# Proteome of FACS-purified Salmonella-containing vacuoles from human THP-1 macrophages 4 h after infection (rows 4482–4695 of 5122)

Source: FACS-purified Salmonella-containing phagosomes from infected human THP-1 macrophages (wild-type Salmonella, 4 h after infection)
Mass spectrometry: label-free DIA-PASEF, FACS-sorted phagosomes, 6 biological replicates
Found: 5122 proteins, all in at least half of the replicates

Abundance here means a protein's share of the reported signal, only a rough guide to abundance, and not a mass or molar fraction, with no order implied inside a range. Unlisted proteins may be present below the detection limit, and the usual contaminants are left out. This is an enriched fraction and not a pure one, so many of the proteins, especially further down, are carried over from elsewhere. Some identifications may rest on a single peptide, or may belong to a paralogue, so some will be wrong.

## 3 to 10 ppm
gene	name	matched species	known location
ABCF2	ATP-binding cassette sub-family F member 2	Homo sapiens	
acpP	Acyl carrier protein	Salmonella enterica	
AFG2B	ATPase family gene 2 protein homolog B	Homo sapiens	cytoplasm and cytoskeleton
ALKBH7	Alpha-ketoglutarate-dependent dioxygenase alkB homolog 7, mitochondrial	Homo sapiens	mitochondrion
allR	HTH-type transcriptional repressor AllR	Salmonella enterica	
ANGEL1	Protein angel homolog 1	Homo sapiens	
AP5M1	AP-5 complex subunit mu-1	Homo sapiens	cytoplasm and cytosol
AP5S1	AP-5 complex subunit sigma-1	Homo sapiens	cytoplasm and cytosol
AREL1	Apoptosis-resistant E3 ubiquitin protein ligase 1	Homo sapiens	
ARHGAP45	Rho GTPase-activating protein 45	Homo sapiens	cytoplasm and cell projection
aroD	3-dehydroquinate dehydratase	Salmonella enterica	
B3GALNT1	UDP-GalNAc:beta-1,3-N-acetylgalactosaminyltransferase 1	Homo sapiens	Golgi
B3GALNT2	UDP-GalNAc:beta-1,3-N-acetylgalactosaminyltransferase 2	Homo sapiens	Golgi and endoplasmic reticulum
BOP1	Ribosome biogenesis protein BOP1	Homo sapiens	nucleus and nucleolus
BPHL	Serine hydrolase BPHL	Homo sapiens	mitochondrion
BPIFA2	BPI fold-containing family A member 2	Homo sapiens	secreted
C15orf40	UPF0235 protein C15orf40	Homo sapiens	
C6orf136	Uncharacterized protein C6orf136	Homo sapiens	
cbiL	Cobalt-precorrin-2 C(20)-methyltransferase	Salmonella enterica	
CBX5	Chromobox protein homolog 5	Homo sapiens	nucleus and chromosome
CCDC126	Coiled-coil domain-containing protein 126	Homo sapiens	secreted
CCM2	Cerebral cavernous malformations 2 protein	Homo sapiens	cytoplasm
CEP192	Centrosomal protein of 192 kDa	Homo sapiens	cytoplasm and cytoskeleton
CEP350	Centrosome-associated protein 350	Homo sapiens	cytoplasm and cytoskeleton
CERT1	Ceramide transfer protein	Homo sapiens	cytoplasm and Golgi
CES3	Carboxylesterase 3	Homo sapiens	endoplasmic reticulum
CGAS	Cyclic GMP-AMP synthase	Homo sapiens	nucleus and chromosome
CHERP	Calcium homeostasis endoplasmic reticulum protein	Homo sapiens	cytoplasm and perinuclear region
CIB1	Calcium and integrin-binding protein 1	Homo sapiens	membrane and cell membrane
CLGN	Calmegin	Homo sapiens	endoplasmic reticulum
CNK3/IPCEF1/IPCEF1	CNK3/IPCEF1 fusion protein	Homo sapiens	
CNTRL	Centriolin	Homo sapiens	cytoplasm and cytoskeleton
coaD	Phosphopantetheine adenylyltransferase	Salmonella enterica	
COMMD5	COMM domain-containing protein 5	Homo sapiens	cytoplasm and nucleus
COPG2	Coatomer subunit gamma-2	Homo sapiens	cytoplasm and cytosol
cpdB	2',3'-cyclic-nucleotide 2'-phosphodiesterase	Salmonella enterica	
CSNK2A1/CSNK2A3	Casein kinase II subunit alpha	Homo sapiens	nucleus
CTNNBL1	Beta-catenin-like protein 1	Homo sapiens	nucleus and cytoplasm
CUL3	Cullin-3	Homo sapiens	nucleus and Golgi
cyaY	Iron-sulfur cluster assembly protein CyaY	Salmonella enterica	
dapB	4-hydroxy-tetrahydrodipicolinate reductase	Salmonella enterica	
DCAF13	DDB1- and CUL4-associated factor 13	Homo sapiens	nucleus and nucleolus
ddlA	D-alanine--D-alanine ligase	Salmonella enterica	
DDX31	ATP-dependent DNA helicase DDX31	Homo sapiens	nucleus and nucleolus
DDX54	ATP-dependent RNA helicase DDX54	Homo sapiens	nucleus and nucleolus
DNAJC15	DnaJ homolog subfamily C member 15	Homo sapiens	mitochondrion
DOCK7	Dedicator of cytokinesis protein 7	Homo sapiens	cell projection and axon
DOLPP1	Dolichyldiphosphatase 1	Homo sapiens	endoplasmic reticulum
DYNC1I2	Cytoplasmic dynein 1 intermediate chain 2	Homo sapiens	cytoplasm and cytoskeleton
eco	Ecotin	Salmonella enterica	
EIF2A	Eukaryotic translation initiation factor 2A	Homo sapiens	
EIF2B5	Translation initiation factor eIF2B subunit epsilon	Homo sapiens	cytoplasm and cytosol
entE	(2,3-dihydroxybenzoyl)adenylate synthase	Salmonella enterica	
envE	Hypothetical lipoprotein	Salmonella enterica	
EXOC7	Exocyst complex component 7	Homo sapiens	cytoplasm and cytosol
EXOSC7	Exosome complex component RRP42	Homo sapiens	nucleus and nucleolus
FAM120A	Constitutive coactivator of PPAR-gamma-like protein 1	Homo sapiens	cytoplasm and cell membrane
FAM98B	Protein FAM98B	Homo sapiens	nucleus and cytoplasm
FIBP	Acidic fibroblast growth factor intracellular-binding protein	Homo sapiens	nucleus and endomembrane system
FLVCR1	Choline/ethanolamine transporter FLVCR1	Homo sapiens	cell membrane and mitochondrion
FMR1	Fragile X messenger ribonucleoprotein 1	Homo sapiens	cytoplasm and cytoplasmic ribonucleoprotein granule
GAK	Cyclin-G-associated kinase	Homo sapiens	cytoplasm and perinuclear region
GAS6	Growth arrest-specific protein 6	Homo sapiens	secreted
ggt	Glutathione hydrolase proenzyme	Salmonella enterica	
gldA	Glycerol dehydrogenase	Salmonella enterica	
gltB	Glutamate synthase	Salmonella enterica	
GNL2	Nucleolar GTP-binding protein 2	Homo sapiens	nucleus and nucleolus
gor	Glutathione reductase	Salmonella enterica	
HDHD2	Haloacid dehalogenase-like hydrolase domain-containing protein 2	Homo sapiens	
HUWE1	E3 ubiquitin-protein ligase HUWE1	Homo sapiens	cytoplasm and nucleus
HYCC1	Hyccin	Homo sapiens	cytoplasm and cytosol
IFNGR1	Interferon gamma receptor 1	Homo sapiens	cell membrane
IL37	Interleukin-37	Homo sapiens	cytoplasm and cytosol
IQGAP3	Ras GTPase-activating-like protein IQGAP3	Homo sapiens	
ITPRIPL2	Inositol 1,4,5-trisphosphate receptor-interacting protein-like 2	Homo sapiens	membrane
KLK10	Kallikrein-10	Homo sapiens	secreted
KPNA6	Importin subunit alpha-7	Homo sapiens	
LARP4	La-related protein 4	Homo sapiens	cytoplasm and stress granule
LCN2	Neutrophil gelatinase-associated lipocalin	Homo sapiens	secreted and cytoplasmic granule lumen
lepA	Elongation factor 4	Salmonella enterica	
lexA	LexA repressor	Salmonella enterica	
LMO7	LIM domain only protein 7	Homo sapiens	
ltaA	L-allo-threonine aldolase	Salmonella enterica	
MAP1S	Microtubule-associated protein 1S	Homo sapiens	nucleus and cytoplasm
MCTP1	Multiple C2 and transmembrane domain-containing protein 1	Homo sapiens	cytoplasmic vesicle and secretory vesicle
MCTS1	Malignant T-cell-amplified sequence 1	Homo sapiens	cytoplasm
MLST8	Target of rapamycin complex subunit LST8	Homo sapiens	lysosome and cytoplasm
MOCS1	Molybdenum cofactor biosynthesis protein 1	Homo sapiens	
MOSPD1	Motile sperm domain-containing protein 1	Homo sapiens	endoplasmic reticulum and Golgi
mpl	UDP-N-acetylmuramate--L-alanyl-gamma-D-glutamyl-meso-2,6-diaminoheptandioate ligase	Salmonella enterica	
MTA2	Metastasis-associated protein MTA2	Homo sapiens	nucleus
NAA50	N-alpha-acetyltransferase 50	Homo sapiens	cytoplasm and nucleus
nagE	PTS N-acetyl glucosamine transporter subunit IIABC	Salmonella enterica	
NCBP2AS2	Protein NCBP2AS2	Homo sapiens	
NECAP2	Adaptin ear-binding coat-associated protein 2	Homo sapiens	cytoplasmic vesicle and clathrin-coated vesicle membrane
NEDD1	Protein NEDD1	Homo sapiens	cytoplasm and cytoskeleton
NHERF1	Na(+)/H(+) exchange regulatory cofactor NHE-RF1	Homo sapiens	cytoplasm and apical cell membrane
nlpD	Lipoprotein NlpD	Salmonella enterica	
nlpI	Lipoprotein NlpI	Salmonella enterica	
NOL7	U3 small nucleolar RNA-associated protein NOL7	Homo sapiens	nucleus and nucleolus
NPLOC4	Nuclear protein localization protein 4 homolog	Homo sapiens	cytoplasm and cytosol
NSMCE4A	Non-structural maintenance of chromosomes element 4 homolog A	Homo sapiens	nucleus and chromosome
NUP42	Nucleoporin NUP42	Homo sapiens	nucleus and nuclear pore complex
ODF2	Outer dense fiber protein 2	Homo sapiens	cytoplasm and cytoskeleton
PAPOLA/PAPOLB	Poly(A) polymerase alpha	Homo sapiens	cytoplasm and nucleus
PFAS	Phosphoribosylformylglycinamidine synthase	Homo sapiens	cytoplasm
pipC	Chaperone protein	Salmonella enterica	
PLA2G4A	Cytosolic phospholipase A2	Homo sapiens	cytoplasm and Golgi
PLXND1	Plexin-D1	Homo sapiens	cell membrane and cell projection
PNN	Pinin	Homo sapiens	nucleus and cell junction
POGLUT2	Protein O-glucosyltransferase 2	Homo sapiens	endoplasmic reticulum
PPIG	Peptidyl-prolyl cis-trans isomerase G	Homo sapiens	nucleus
PREPL	Prolyl endopeptidase-like	Homo sapiens	cytoplasm and cytosol
PRKAA1	5'-AMP-activated protein kinase catalytic subunit alpha-1	Homo sapiens	cytoplasm and nucleus
PSMD9	26S proteasome non-ATPase regulatory subunit 9	Homo sapiens	
pssA	CDP-diacylglycerol--serine O-phosphatidyltransferase	Salmonella enterica	
pth	Peptidyl-tRNA hydrolase	Salmonella enterica	
PTK7	Inactive tyrosine-protein kinase 7	Homo sapiens	membrane and cell junction
PTP4A1	Protein tyrosine phosphatase type IVA 1	Homo sapiens	cell membrane and early endosome
ptsP	phosphoenolpyruvate--protein phosphotransferase	Salmonella enterica	
purR	HTH-type transcriptional repressor PurR	Salmonella enterica	
PYGB	Glycogen phosphorylase, brain form	Homo sapiens	
qor	Quinone oxidoreductase	Salmonella enterica	
RALGAPA2	Ral GTPase-activating protein subunit alpha-2	Homo sapiens	cytoplasm
RB1	Retinoblastoma-associated protein	Homo sapiens	nucleus and cytoplasm
RECQL	ATP-dependent DNA helicase Q1	Homo sapiens	nucleus
REXO2	Oligoribonuclease, mitochondrial	Homo sapiens	mitochondrion and cytoplasm
rfaF	ADP-heptose--LPS heptosyltransferase RfaF	Salmonella enterica	
rffA	dTDP-4-amino-4,6-dideoxygalactose transaminase	Salmonella enterica	
RIGI	Antiviral innate immune response receptor RIG-I	Homo sapiens	cytoplasm and cell projection
rlmL	Ribosomal RNA large subunit methyltransferase K/L	Salmonella enterica	
RNPS1	RNA-binding protein with serine-rich domain 1	Homo sapiens	nucleus and cytoplasm
ROCK2	Rho-associated protein kinase 2	Homo sapiens	cytoplasm and cell membrane
RRP15	RRP15-like protein	Homo sapiens	
rsmC	Ribosomal RNA small subunit methyltransferase C	Salmonella enterica	
RTP4	Receptor-transporting protein 4	Homo sapiens	membrane and cytoplasm
SAFB2	Scaffold attachment factor B2	Homo sapiens	cytoplasm and nucleus
SAR1B	Small COPII coat GTPase SAR1B	Homo sapiens	endoplasmic reticulum and Golgi
SEC61A2	Protein transport protein Sec61 subunit alpha isoform 2	Homo sapiens	endoplasmic reticulum
SGK3	Serine/threonine-protein kinase Sgk3	Homo sapiens	cytoplasmic vesicle and early endosome
SKIC3	Superkiller complex protein 3	Homo sapiens	cytoplasm and nucleus
SL1344_1737	Addiction module toxin, GnsA/GnsB family	Salmonella enterica	
SL1344_4427	DUF1819 family protein	Salmonella enterica	
SLC12A2	Solute carrier family 12 member 2	Homo sapiens	basolateral cell membrane
SLC1A3	Excitatory amino acid transporter 1	Homo sapiens	cell membrane
SLC35E2B	Solute carrier family 35 member E2B	Homo sapiens	membrane
SLC41A3	Solute carrier family 41 member 3	Homo sapiens	mitochondrion
SLC66A2	Solute carrier family 66 member 2	Homo sapiens	membrane
SLC7A11	Cystine/glutamate transporter	Homo sapiens	cell membrane and cell projection
SMARCC1	SWI/SNF complex subunit SMARCC1	Homo sapiens	nucleus and cytoplasm
SMC3	Structural maintenance of chromosomes protein 3	Homo sapiens	nucleus and chromosome
SNW1	SNW domain-containing protein 1	Homo sapiens	nucleus
sopD2	SPI-2 type III secretion system effector SopD2	Salmonella enterica	
SPAG9	C-Jun-amino-terminal kinase-interacting protein 4	Homo sapiens	cytoplasm and perinuclear region
SRSF7	Serine/arginine-rich splicing factor 7	Homo sapiens	nucleus and cytoplasm
STAM	Signal transducing adapter molecule 1	Homo sapiens	cytoplasm and early endosome membrane
STAT3	Signal transducer and activator of transcription 3	Homo sapiens	cytoplasm and nucleus
STAU1	Double-stranded RNA-binding protein Staufen homolog 1	Homo sapiens	cytoplasm and rough endoplasmic reticulum
STIMATE	Store-operated calcium entry regulator STIMATE	Homo sapiens	endoplasmic reticulum
STK4	Serine/threonine-protein kinase 4	Homo sapiens	cytoplasm and nucleus
STX10	Syntaxin-10	Homo sapiens	Golgi
SUB1	Activated RNA polymerase II transcriptional coactivator p15	Homo sapiens	nucleus
sufB	Fe-S cluster assembly protein SufB	Salmonella enterica	
sufD	Fe-S cluster assembly protein SufD	Salmonella enterica	
TBC1D24	TBC1 domain family member 24	Homo sapiens	cell membrane and cytoplasm
TBC1D5	TBC1 domain family member 5	Homo sapiens	endosome membrane and cytoplasmic vesicle
tbpA	Thiamine-binding periplasmic protein	Salmonella enterica	
TCAIM	T-cell activation inhibitor, mitochondrial	Homo sapiens	mitochondrion
TCF25	Ribosome quality control complex subunit TCF25	Homo sapiens	nucleus and cytoplasm
TDRD7	Tudor domain-containing protein 7	Homo sapiens	cytoplasm
TENT5A	Terminal nucleotidyltransferase 5A	Homo sapiens	cytoplasm
thrB	Homoserine kinase	Salmonella enterica	
TM7SF2	Delta(14)-sterol reductase TM7SF2	Homo sapiens	microsome membrane and endoplasmic reticulum
TMEM120A	Transmembrane protein 120A	Homo sapiens	cell membrane and nucleus
TMEM209	Transmembrane protein 209	Homo sapiens	membrane and nucleus
TMEM254	Transmembrane protein 254	Homo sapiens	membrane
TMEM268	Transmembrane protein 268	Homo sapiens	cell membrane
TNF	Tumor necrosis factor	Homo sapiens	cell membrane and membrane
TOMM6	Mitochondrial import receptor subunit TOM6 homolog	Homo sapiens	mitochondrion
TRIM13	E3 ubiquitin-protein ligase TRIM13	Homo sapiens	endoplasmic reticulum
TRIM33	E3 ubiquitin-protein ligase TRIM33	Homo sapiens	nucleus
TRIM72	Tripartite motif-containing protein 72	Homo sapiens	cell membrane and sarcolemma
TRPM7	Transient receptor potential cation channel subfamily M member 7	Homo sapiens	cell membrane and cytoplasmic vesicle membrane
TRRAP	Transformation/transcription domain-associated protein	Homo sapiens	nucleus
TSKU	Tsukushi	Homo sapiens	secreted
TTC7A	Tetratricopeptide repeat protein 7A	Homo sapiens	cytoplasm and cell membrane
TUSC2	Tumor suppressor candidate 2	Homo sapiens	
tyrR	HTH-type transcriptional regulatory protein TyrR	Salmonella enterica	
ucpA	Hypothetical oxidoreductase	Salmonella enterica	
UNC13B	Protein unc-13 homolog B	Homo sapiens	cytoplasm and membrane
UTP14A	U3 small nucleolar RNA-associated protein 14 homolog A	Homo sapiens	nucleus and nucleolus
VTI1A	Vesicle transport through interaction with t-SNAREs homolog 1A	Homo sapiens	cytoplasmic vesicle and Golgi
ybbK	Protein QmcA	Salmonella enterica	
ybgF	Cell division coordinator CpoB	Salmonella enterica	
ybgS	Hypothetical exported protein	Salmonella enterica	
ybhC	Possible pectinesterase	Salmonella enterica	
ycdW	Glyoxylate/hydroxypyruvate reductase A	Salmonella enterica	
ycdY	Molecular chaperone	Salmonella enterica	
ydeI	Hypothetical periplasmic protein	Salmonella enterica	
ydeV	Autoinducer-2 kinase	Salmonella enterica	
ydhF	Aldo/keto reductase family oxidoreductase	Salmonella enterica	
ydiA	Phosphoenolpyruvate synthase regulatory protein	Salmonella enterica	
yeiU	Lipid A 1-diphosphate synthase	Salmonella enterica	
yfhP	HTH-type transcriptional regulator IscR	Salmonella enterica	
yfiA	Hypothetical sigma(54) modulation protein	Salmonella enterica	
yhbN	Lipopolysaccharide export system protein LptA	Salmonella enterica	
yhbS	Hypothetical acetyltransferase	Salmonella enterica	
yliB	Glutathione ABC transporter substrate-binding protein GsiB	Salmonella enterica	
yoaB	RidA family protein	Salmonella enterica	
yqfB	N(4)-acetylcytidine amidohydrolase	Salmonella enterica	
ytfJ	Hypothetical exported protein	Salmonella enterica	
ytfP	Gamma-glutamylcyclotransferase family protein	Salmonella enterica	
YTHDF2	YTH domain-containing family protein 2	Homo sapiens	cytoplasm and cytosol
ZFYVE26	Zinc finger FYVE domain-containing protein 26	Homo sapiens	cytoplasm and cytoskeleton